ATP synthase protein YMF19 (YMF19), Arabidopsis thaliana

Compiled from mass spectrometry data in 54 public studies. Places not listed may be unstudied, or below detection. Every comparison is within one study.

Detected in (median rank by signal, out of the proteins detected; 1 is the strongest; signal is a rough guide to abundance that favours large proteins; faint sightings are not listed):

• root	#480 of 5700 (6 studies, 200 to 650)
• cultured cells	#410 of 3500 (3 studies, 110 to 710)
• embryo	#310 of 1900 (1 study)
• seed	#700 of 7800 (1 study)
• cell suspension culture	#720 of 4800 (1 study)
• rosette	#680 of 3800 (3 studies, 560 to 920)
• shoot	#830 of 4400 (5 studies, 570 to 1300)
• whole plant	#950 of 4600 (5 studies, 630 to 1900)
• leaf	#950 of 3100 (7 studies, 370 to 2600)
• seedling	#1100 of 3900 (14 studies, middle half 630 to 1500)
• dry seed	#1200 of 2800 (1 study)
• leaf epidermis (Arabidopsis thaliana with Fusarium graminearum)	#1400 of 3600 (1 study)
• mature pollen	#1500 of 3700 (1 study)
• leaf epidermis	#1600 of 3700 (1 study)
• seedling (Arabidopsis thaliana with Actinacidiphila bryophytorum)	#1300 of 2400 (1 study)
• seedling (Arabidopsis thaliana with Actinacidiphila cocklensis)	#1400 of 2400 (1 study)

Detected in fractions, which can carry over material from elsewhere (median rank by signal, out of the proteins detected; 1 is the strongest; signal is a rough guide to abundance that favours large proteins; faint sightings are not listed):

• pollen, mitochondria	#62 of 880 (1 study)
• root, plasma membrane	#160 of 4800 (1 study)
• leaf, thylakoid membranes	#230 of 2000 (1 study)
• seed, polysomes	#540 of 5300 (1 study)
• shoot, thylakoids	#540 of 2600 (1 study)
• chloroplasts	#640 of 3700 (1 study)
• inflorescence, nuclei-enriched extract	#610 of 3200 (1 study)
• seed, monosomes	#1900 of 6300 (1 study)

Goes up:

• Cvi-0 vs Col-0, imbibed seeds, monosomal fraction [seeds of Arabidopsis thaliana accession Cvi-0 vs seeds of Arabidopsis thaliana accession Col-0]: 2x (n=3)

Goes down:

• 24 h white light vs 0 h (etiolated) [whole seedlings of Arabidopsis thaliana Col-0 grown 3 days in the dark]: 1.6x (n=3)
• 48 h white light vs 0 h (etiolated) [whole seedlings of Arabidopsis thaliana Col-0 grown 3 days in the dark]: 1.9x (n=3)
• 72 h white light vs 0 h (etiolated) [whole seedlings of Arabidopsis thaliana Col-0 grown 3 days in the dark]: 1.7x (n=3)
• 96 h white light vs 0 h (etiolated) [whole seedlings of Arabidopsis thaliana Col-0 grown 3 days in the dark]: 1.7x (n=3)

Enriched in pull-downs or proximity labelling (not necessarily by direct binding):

• SAG101-YFP pull-down vs YFP alone [GFP-trap pull-downs from rosette leaves of Arabidopsis thaliana 6 h after Pf0-1 avrRps4 infiltration]: 2.1x (n=4)
• YFP-RH3 pull-down vs untransformed control, Pst DC3000 (HopZ1a) inoculated [anti-GFP pull-downs from leaves of adult Arabidopsis thaliana plants inoculated with Pseudomonas syringae pv. tomato DC3000 (HopZ1a)]: quantified only in RH3 HopZ1a (n=3)
• MTF BirA mitochondrial pull-down vs wild-type control pull-down [streptavidin pull-downs of mitochondria from Arabidopsis thaliana root cell cultures]: 2x (n=3)
• SWP73B-YFP pull-down vs YFP-only control [anti-GFP pull-downs from three-week-old Arabidopsis thaliana plants]: 3.2x (n=6)
• SWP73A-YFP pull-down vs YFP-only control [anti-GFP pull-downs from three-week-old Arabidopsis thaliana plants]: 3x (n=6)